Zea mays LOC541829 – Glutathione transferase11

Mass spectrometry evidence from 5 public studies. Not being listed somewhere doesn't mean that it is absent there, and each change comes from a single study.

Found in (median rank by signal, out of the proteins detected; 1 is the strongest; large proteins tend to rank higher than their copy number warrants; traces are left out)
root; rank 220 of 3100 (2 studies, 130 to 320)
leaf; rank 730 of 1700 (1 study)

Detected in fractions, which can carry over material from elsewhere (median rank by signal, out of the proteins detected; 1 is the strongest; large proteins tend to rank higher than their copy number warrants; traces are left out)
leaf, depleted of abundant proteins; rank 98 of 2100 (1 study)

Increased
PEG osmotic stress vs control in sensitive line [leaves of popcorn maize seedlings of the osmotic-sensitive inbred line 1877-3]: 2.7× (n=3)